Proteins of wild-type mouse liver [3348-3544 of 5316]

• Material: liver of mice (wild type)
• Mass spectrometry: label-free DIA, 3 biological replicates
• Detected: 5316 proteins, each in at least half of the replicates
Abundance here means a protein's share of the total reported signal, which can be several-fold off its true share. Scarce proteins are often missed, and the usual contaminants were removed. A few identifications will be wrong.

• Itih3 Inter-alpha-trypsin inhibitor heavy chain H3 [Q61704] — 24 ppm
• Leo1 RNA polymerase-associated protein LEO1 [Q5XJE5] — 24 ppm
• Htatsf1 17S U2 SnRNP complex component HTATSF1 [Q8BGC0] — 24 ppm
• Hip1 Huntingtin-interacting protein 1 [Q8VD75] — 24 ppm
• Rab3gap1 Rab3 GTPase-activating protein catalytic subunit [Q80UJ7] — 24 ppm
• Fip1l1 Pre-mRNA 3'-end-processing factor FIP1 [Q9D824] — 24 ppm
• Tfrc Transferrin receptor protein 1 [Q62351] — 24 ppm
• Comtd1 Catechol O-methyltransferase domain-containing protein 1 [Q8BIG7] — 24 ppm
• Shc1 SHC-transforming protein 1 [P98083] — 24 ppm
• Cars2 Probable cysteine--tRNA ligase, mitochondrial [Q8BYM8] — 24 ppm
• Emc8 ER membrane protein complex subunit 8 [O70378] — 24 ppm
• Rufy3 Protein RUFY3 [Q9D394] — 24 ppm
• Mtres1 Mitochondrial transcription rescue factor 1 [Q9CQF4] — 24 ppm
• Rpl29 Large ribosomal subunit protein eL29 [P47915] — 24 ppm
• Commd5 COMM domain-containing protein 5 [Q8R395] — 24 ppm
• Aaas Aladin [P58742] — 24 ppm
• Lrrc8d Volume-regulated anion channel subunit LRRC8D [Q8BGR2] — 24 ppm
• Ube2f NEDD8-conjugating enzyme UBE2F [Q9CY34] — 24 ppm
• Tram2 Translocating chain-associated membrane protein 2 [Q924Z5] — 24 ppm
• Eral1 GTPase Era, mitochondrial [Q9CZU4] — 24 ppm
• Cyp4b1 Cytochrome P450 4B1 [Q64462] — 24 ppm
• Cd44 CD44 antigen [P15379] — 24 ppm
• Sparc SPARC [P07214] — 24 ppm
• Stambp STAM-binding protein [Q9CQ26] — 24 ppm
• Sumf1 Formylglycine-generating enzyme [Q8R0F3] — 24 ppm
• Nhp2 H/ACA ribonucleoprotein complex subunit 2 [Q9CRB2] — 24 ppm
• Exoc7 Exocyst complex component 7 [O35250] — 24 ppm
• Smim8 Small integral membrane protein 8 [Q9CQQ0] — 24 ppm
• Dnajc22 DnaJ homolog subfamily C member 22 [Q8CHS2] — 24 ppm
• Vps39 Vam6/Vps39-like protein [Q8R5L3] — 24 ppm
• Arhgap5 Rho GTPase-activating protein 5 [P97393] — 24 ppm
• Ftsj1 tRNA (cytidine(32)/guanosine(34)-2'-O)-methyltransferase [Q8CBC7] — 24 ppm
• Pes1 Pescadillo homolog [Q9EQ61] — 24 ppm
• Ptprk Receptor-type tyrosine-protein phosphatase kappa [P35822] — 24 ppm
• Wdr18 WD repeat-containing protein 18 [Q4VBE8] — 24 ppm
• Pik3c3 Phosphatidylinositol 3-kinase catalytic subunit type 3 [Q6PF93] — 24 ppm
• Pfdn1 Prefoldin subunit 1 [Q9CWM4] — 24 ppm
• Mrpl42 Large ribosomal subunit protein mL42 [Q9CPV3] — 23 ppm
• Gbp6 Guanylate-binding protein 6 [A0A0G2JDV3] — 23 ppm
• Q6PIU9 Uncharacterized protein FLJ45252 homolog — 23 ppm
• B4gat1 Beta-1,4-glucuronyltransferase 1 [Q8BWP8] — 23 ppm
• Dock8 Dedicator of cytokinesis protein 8 [Q8C147] — 23 ppm
• Pik3r4 Phosphoinositide 3-kinase regulatory subunit 4 [Q8VD65] — 23 ppm
• Rap2c Ras-related protein Rap-2c [Q8BU31] — 23 ppm
• Ubp1 Upstream-binding protein 1 [Q811S7] — 23 ppm
• Dnase2 Deoxyribonuclease-2-alpha [P56542] — 23 ppm
• Nop9 Nucleolar protein 9 [Q8BMC4] — 23 ppm
• Rdh14 Retinol dehydrogenase 14 [Q9ERI6] — 23 ppm
• Abcc9 ATP-binding cassette sub-family C member 9 [P70170] — 23 ppm
• Stag2 Cohesin subunit SA-2 [O35638] — 23 ppm
• Msr1 Macrophage scavenger receptor types I and II [P30204] — 23 ppm
• Tmem106b Transmembrane protein 106B [Q80X71] — 23 ppm
• Akt1s1 Proline-rich AKT1 substrate 1 [Q9D1F4] — 23 ppm
• Elmo3 Engulfment and cell motility protein 3 [Q8BYZ7] — 23 ppm
• Mtmr1 Phosphatidylinositol-3-phosphate phosphatase MTMR1 [Q9Z2C4] — 23 ppm
• Nr2f2 COUP transcription factor 2 [P43135] — 23 ppm
• Focad Focadhesin [A2AKG8] — 23 ppm
• Kdm1a Lysine-specific histone demethylase 1A [Q6ZQ88] — 23 ppm
• Optn Optineurin [Q8K3K8] — 23 ppm
• Gsk3b Glycogen synthase kinase-3 beta [Q9WV60] — 23 ppm
• Atp9a Probable phospholipid-transporting ATPase IIA [O70228] — 23 ppm
• Stx8 Syntaxin-8 [O88983] — 23 ppm
• Ngp Neutrophilic granule protein [O08692] — 23 ppm
• Pdss1 All trans-polyprenyl-diphosphate synthase PDSS1 [Q33DR2] — 23 ppm
• Ufsp2 Ufm1-specific protease 2 [Q99K23] — 23 ppm
• Raver1 Ribonucleoprotein PTB-binding 1 [Q9CW46] — 23 ppm
• Kat8 Histone acetyltransferase KAT8 [Q9D1P2] — 23 ppm
• Srd5a1 3-oxo-5-alpha-steroid 4-dehydrogenase 1 [Q68FF9] — 23 ppm
• Elp4 Elongator complex protein 4 [Q9ER73] — 23 ppm
• Rcn1 Reticulocalbin-1 [Q05186] — 23 ppm
• Slc23a1 Solute carrier family 23 member 1 [Q9Z2J0] — 23 ppm
• Nelfa Negative elongation factor A [Q8BG30] — 23 ppm
• Nxf1 Nuclear RNA export factor 1 [Q99JX7] — 23 ppm
• Sptlc2 Serine palmitoyltransferase 2 [P97363] — 23 ppm
• C9 Complement component C9 [P06683] — 23 ppm
• Rab4b Ras-related protein Rab-4B [Q91ZR1] — 23 ppm
• Hbb-y Hemoglobin subunit epsilon-Y2 [P02104] — 23 ppm
• Dctpp1 dCTP pyrophosphatase 1 [Q9QY93] — 23 ppm
• Ptprc Receptor-type tyrosine-protein phosphatase C [P06800] — 23 ppm
• Snapin SNARE-associated protein Snapin [Q9Z266] — 23 ppm
• Gfus GDP-L-fucose synthase [P23591] — 23 ppm
• Plod3 Multifunctional procollagen lysine hydroxylase and glycosyltransferase LH3 [Q9R0E1] — 23 ppm
• Vps26b Vacuolar protein sorting-associated protein 26B [Q8C0E2] — 23 ppm
• Dennd10 DENN domain-containing protein 10 [Q9D8N2] — 23 ppm
• Actc1/Acta1 Actin, alpha cardiac muscle 1 [P68033] — 23 ppm
• Eml2 Echinoderm microtubule-associated protein-like 2 [Q7TNG5] — 23 ppm
• Rbm27 RNA-binding protein 27 [Q5SFM8] — 23 ppm
• Cstf3 Cleavage stimulation factor subunit 3 [Q99LI7] — 23 ppm
• Dab2 Disabled homolog 2 [P98078] — 23 ppm
• Wdr46 WD repeat-containing protein 46 [Q9Z0H1] — 23 ppm
• Tom1l1 TOM1-like protein 1 [Q923U0] — 23 ppm
• Micu2 Calcium uptake protein 2, mitochondrial [Q8CD10] — 23 ppm
• Nup50 Nuclear pore complex protein Nup50 [Q9JIH2] — 23 ppm
• Tmem102 Transmembrane protein 102 [Q3UPR7] — 23 ppm
• Tpcn1 Two pore calcium channel protein 1 [Q9EQJ0] — 23 ppm
• Carmil1 F-actin-uncapping protein LRRC16A [Q6EDY6] — 23 ppm
• Arhgef7 Rho guanine nucleotide exchange factor 7 [Q9ES28] — 23 ppm
• Thbs1 Thrombospondin-1 [P35441] — 23 ppm
• Pigu GPI-anchor transamidase component PIGU [Q8K358] — 23 ppm
• Igf1 Insulin-like growth factor 1 [P05017] — 23 ppm
• Heatr3 HEAT repeat-containing protein 3 [Q8BQM4] — 22 ppm
• Washc5 WASH complex subunit 5 [Q8C2E7] — 22 ppm
• Rab24 Ras-related protein Rab-24 [P35290] — 22 ppm
• Plrg1 Pleiotropic regulator 1 [Q922V4] — 22 ppm
• Zc3h18 Zinc finger CCCH domain-containing protein 18 [Q0P678] — 22 ppm
• Supt4h1a/Supt4h1b Transcription elongation factor SPT4-A [P63271] — 22 ppm
• Mrto4 mRNA turnover protein 4 homolog [Q9D0I8] — 22 ppm
• Zc3h14 Zinc finger CCCH domain-containing protein 14 [Q8BJ05] — 22 ppm
• Trim12a Tripartite motif-containing protein 12A [Q99PQ1] — 22 ppm
• Tyw1 S-adenosyl-L-methionine-dependent tRNA 4-demethylwyosine synthase TYW1 [Q8BJM7] — 22 ppm
• Cyb5d2 Neuferricin [Q5SSH8] — 22 ppm
• Hbs1l HBS1-like protein [Q69ZS7] — 22 ppm
• Znf326 DBIRD complex subunit ZNF326 [O88291] — 22 ppm
• Rbms1 RNA-binding motif, single-stranded-interacting protein 1 [Q91W59] — 22 ppm
• Rab8b Ras-related protein Rab-8B [P61028] — 22 ppm
• H2-Q9 H-2 class I histocompatibility antigen, Q9 alpha chain [P14431] — 22 ppm
• Rpp38 Ribonuclease P protein subunit p38 [Q80UU2] — 22 ppm
• Ubqln4 Ubiquilin-4 [Q99NB8] — 22 ppm
• Kif1b Kinesin-like protein KIF1B [Q60575] — 22 ppm
• Exoc2 Exocyst complex component 2 [Q9D4H1] — 22 ppm
• Ank3 Ankyrin-3 [G5E8K5] — 22 ppm
• Pwp2 Periodic tryptophan protein 2 homolog [Q8BU03] — 22 ppm
• Snw1 SNW domain-containing protein 1 [Q9CSN1] — 22 ppm
• Ap3s1 AP-3 complex subunit sigma-1 [Q9DCR2] — 22 ppm
• Ptk2b Protein-tyrosine kinase 2-beta [Q9QVP9] — 22 ppm
• Hmox1 Heme oxygenase 1 [P14901] — 22 ppm
• Hmgn5 High mobility group nucleosome-binding domain-containing protein 5 [Q9JL35] — 22 ppm
• Tarbp2 RISC-loading complex subunit TARBP2 [P97473] — 22 ppm
• Ppp1r12c Protein phosphatase 1 regulatory subunit 12C [Q3UMT1] — 22 ppm
• Wdr81 WD repeat-containing protein 81 [Q5ND34] — 22 ppm
• Q9D937 Uncharacterized protein C11orf98 homolog — 22 ppm
• Golga4 Golgin subfamily A member 4 [Q91VW5] — 22 ppm
• F5 Coagulation factor V [O88783] — 22 ppm
• Epn1 Epsin-1 [Q80VP1] — 22 ppm
• Riok3 Serine/threonine-protein kinase RIO3 [Q9DBU3] — 22 ppm
• Arfgef1 Brefeldin A-inhibited guanine nucleotide-exchange protein 1 [G3X9K3] — 22 ppm
• Uqcc5 Ubiquinol-cytochrome c reductase complex assembly factor 5 [Q8C1Q6] — 22 ppm
• Daglb Diacylglycerol lipase-beta [Q91WC9] — 22 ppm
• Mrpl34 Large ribosomal subunit protein bL34m [Q99N91] — 22 ppm
• Rusf1 RUS family member 1 [Q91W34] — 22 ppm
• Habp4 Intracellular hyaluronan-binding protein 4 [Q9JKS5] — 22 ppm
• Rcc2 Protein RCC2 [Q8BK67] — 22 ppm
• Armc8 Armadillo repeat-containing protein 8 [Q9DBR3] — 22 ppm
• Coq7 NADPH-dependent 3-demethoxyubiquinone 3-hydroxylase, mitochondrial [P97478] — 22 ppm
• Mettl16 RNA N(6)-adenosine-methyltransferase METTL16 [Q9CQG2] — 22 ppm
• Clip1 CAP-Gly domain-containing linker protein 1 [Q922J3] — 22 ppm
• Npl N-acetylneuraminate lyase [Q9DCJ9] — 22 ppm
• Ptpra Receptor-type tyrosine-protein phosphatase alpha [P18052] — 22 ppm
• Coq10b Coenzyme Q-binding protein COQ10 homolog B, mitochondrial [Q3THF9] — 22 ppm, seen in 2 of 3
• Gtpbp4 GTP-binding protein 4 [Q99ME9] — 22 ppm
• Cemip2 Cell surface hyaluronidase [Q5FWI3] — 22 ppm
• Q8BN57 Protein C3orf33 homolog — 22 ppm
• Pfdn5 Prefoldin subunit 5 [Q9WU28] — 22 ppm
• Pdcd11 Protein RRP5 homolog [Q6NS46] — 22 ppm
• Ythdc2 3'-5' RNA helicase YTHDC2 [B2RR83] — 22 ppm
• Glb1l Beta-galactosidase-1-like protein [Q8VC60] — 22 ppm
• Enoph1 Enolase-phosphatase E1 [Q8BGB7] — 22 ppm
• Uba5 Ubiquitin-like modifier-activating enzyme 5 [Q8VE47] — 22 ppm
• Pik3r1 Phosphatidylinositol 3-kinase regulatory subunit alpha [P26450] — 22 ppm
• Snta1 Alpha-1-syntrophin [Q61234] — 22 ppm
• Cpped1 Serine/threonine-protein phosphatase CPPED1 [Q8BFS6] — 22 ppm
• Rpusd3 Mitochondrial mRNA pseudouridine synthase Rpusd3 [Q14AI6] — 22 ppm
• Vav2 Guanine nucleotide exchange factor VAV2 [Q60992] — 22 ppm
• Pnpla7 Patatin-like phospholipase domain-containing protein 7 [A2AJ88] — 22 ppm
• Mrpl46 Large ribosomal subunit protein mL46 [Q9EQI8] — 22 ppm
• Sgpp1 Sphingosine-1-phosphate phosphatase 1 [Q9JI99] — 21 ppm
• Ube2o (E3-independent) E2 ubiquitin-conjugating enzyme UBE2O [Q6ZPJ3] — 21 ppm
• Stx4 Syntaxin-4 [P70452] — 21 ppm
• Nmrk1 Nicotinamide riboside kinase 1 [Q91W63] — 21 ppm
• Ankrd46 Ankyrin repeat domain-containing protein 46 [Q8BTZ5] — 21 ppm
• Bcas2 Pre-mRNA-splicing factor SPF27 [Q9D287] — 21 ppm
• Snx18 Sorting nexin-18 [Q91ZR2] — 21 ppm
• Rpap3 RNA polymerase II-associated protein 3 [Q9D706] — 21 ppm
• C2 Complement C2 [P21180] — 21 ppm
• Fbxo21 F-box only protein 21 [Q8VDH1] — 21 ppm
• Ccdc43 Coiled-coil domain-containing protein 43 [Q9CR29] — 21 ppm
• Krt19 Keratin, type I cytoskeletal 19 [P19001] — 21 ppm
• Synrg Synergin gamma [Q5SV85] — 21 ppm
• Nectin1 Nectin-1 [Q9JKF6] — 21 ppm
• Plod1 Procollagen-lysine,2-oxoglutarate 5-dioxygenase 1 [Q9R0E2] — 21 ppm
• Rbm10 RNA-binding protein 10 [Q99KG3] — 21 ppm
• Gmds GDP-mannose 4,6 dehydratase [Q8K0C9] — 21 ppm
• Akap13 A-kinase anchor protein 13 [E9Q394] — 21 ppm
• Rnf14 E3 ubiquitin-protein ligase RNF14 [Q9JI90] — 21 ppm
• Nelfcd Negative elongation factor D [Q922L6] — 21 ppm
• Cdkal1 Threonylcarbamoyladenosine tRNA methylthiotransferase [Q91WE6] — 21 ppm
• Vkorc1l1 Vitamin K epoxide reductase complex subunit 1-like protein 1 [Q6TEK5] — 21 ppm
• Rabgap1l Rab GTPase-activating protein 1-like [A6H6A9] — 21 ppm
• Q8C3W1 Uncharacterized protein C1orf198 homolog — 21 ppm
• Arrb2 Beta-arrestin-2 [Q91YI4] — 21 ppm
• Nip7 60S ribosome subunit biogenesis protein NIP7 homolog [Q9CXK8] — 21 ppm
• Oxa1l Mitochondrial inner membrane protein OXA1L [Q8BGA9] — 21 ppm
• Cd151 CD151 antigen [O35566] — 21 ppm
• Hdac10 Polyamine deacetylase HDAC10 [Q6P3E7] — 21 ppm
• Ncbp1 Nuclear cap-binding protein subunit 1 [Q3UYV9] — 21 ppm
• Rrs1 Ribosome biogenesis regulatory protein homolog [Q9CYH6] — 21 ppm
• Tdrp Testis development-related protein [Q8C5P7] — 21 ppm